## Mannose 6-phosphate

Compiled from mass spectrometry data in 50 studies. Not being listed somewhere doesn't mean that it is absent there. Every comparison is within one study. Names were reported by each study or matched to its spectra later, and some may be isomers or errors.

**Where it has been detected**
* cultured cells (Escherichia coli) | 3 studies
* urine (Homo sapiens) | 2 studies
* red blood cells (Homo sapiens) | 2 studies
* lung (Mus musculus) | 2 studies
* liver (Mus musculus) | 2 studies
* blood serum (Mus musculus) | 2 studies
* heart (Mus musculus) | 2 studies
* right ventricle (Rattus norvegicus) | 2 studies
* shoot (Arabidopsis thaliana) | 1 study
* blood plasma (Bos taurus) | 1 study
* uterine fluid (Bos taurus) | 1 study
* cultured cells (Breviolum minutum) | 1 study
* L1 larva (Caenorhabditis elegans) | 1 study
* cultured cells (Cryptococcus neoformans) | 1 study
* brain (Danio rerio) | 1 study
* eye (Danio rerio) | 1 study
* fin (Danio rerio) | 1 study
* heart (Danio rerio) | 1 study
* intestine (Danio rerio) | 1 study
* liver (Danio rerio) | 1 study
* muscle (Danio rerio) | 1 study
* blood serum (Danio rerio) | 1 study
* cultured cells (Haemophilus influenzae) | 1 study
* melanoma cells (Homo sapiens) | 1 study
* pluripotent stem cells (Homo sapiens) | 1 study
* induced neurons (Homo sapiens) | 1 study
* PC-3 cells (Homo sapiens) | 1 study
* liver (Homo sapiens) | 1 study
* MDA-MB-231 cells (Homo sapiens) | 1 study
* fallopian tube epithelial cells (Homo sapiens) | 1 study
* ovarian cancer cells (Homo sapiens) | 1 study
* feces (Homo sapiens) | 1 study
* red blood cells (Homo sapiens with Plasmodium falciparum) | 1 study
* HEK293T cells (Homo sapiens) | 1 study
* lymphoblastoid cell lines (Homo sapiens) | 1 study
* iPSC-derived forebrain neurons (Homo sapiens) | 1 study
* iPSC-derived forebrain excitatory neurons (Homo sapiens) | 1 study
* glioma stem cells (Homo sapiens) | 1 study
* shoot (Hordeum vulgare) | 1 study
* hindbrain (Mus musculus) | 1 study
* NIH-3T3 cells (Mus musculus) | 1 study
* podocytes (Mus musculus) | 1 study
* heart ventricle (Mus musculus) | 1 study
* skeletal muscle (Mus musculus) | 1 study
* subcutaneous adipose tissue (Mus musculus) | 1 study
* bone marrow-derived macrophages (Mus musculus) | 1 study
* colon mucosa (Mus musculus) | 1 study
* extraocular muscle (Mus musculus) | 1 study
* quadriceps muscle (Mus musculus) | 1 study
* leaf (Nicotiana tabacum) | 1 study
* leaf (Nicotiana tabacum with Cucumber mosaic virus) | 1 study
* hippocampus (Rattus norvegicus) | 1 study
* cerebral cortex (Rattus norvegicus) | 1 study
* right atrium (Rattus norvegicus) | 1 study
* cultured cells (Salmonella enterica) | 1 study
* cultured cells (Staphylococcus aureus) | 1 study
* cultured cells (Symbiodinium microadriaticum) | 1 study

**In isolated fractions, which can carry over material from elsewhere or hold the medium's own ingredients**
* cultured cells, culture medium (Escherichia coli) | 1 study
* reactor water, culture medium (microbial community) | 1 study

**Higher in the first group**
* UQCRC1 knockout vs wild type — human HEK293T cells — 2.4-fold (n=6)
* fragile X syndrome vs isogenic control — human iPSC-derived forebrain excitatory neurons after 4 weeks of maturation — 1.9-fold (n=3)
* insulin pre-perfusion before ischemia and reperfusion vs ischemia and reperfusion without insulin — right atrial tissue of ex vivo Langendorff-perfused rat hearts — 6.1-fold (n=3)
* cows with metritis vs matched cows without metritis, on the day of metritis diagnosis — uterine fluid of Holstein dairy cows — 2.2-fold (n=52)

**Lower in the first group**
* ridA knockout vs wild type — Salmonella enterica serovar Typhimurium cells grown in M9 minimal medium — 4.7-fold (n=6)
* VISA mutant 2 vs parent strain MM66 — cells of Staphylococcus aureus hVISA strain MM66 — 4.8-fold (n=3)
* VISA mutant 3 vs parent strain MM66 — cells of Staphylococcus aureus hVISA strain MM66 — 5.6-fold (n=3)
* 24 h fasted vs fed, both saline-treated — liver of adult male C57BL/6J mice — 3-fold (n=4)
* 25 min ischemia with 30 min reperfusion vs non-ischemic control — right atrial tissue of ex vivo Langendorff-perfused rat hearts — 3.6-fold (n=3)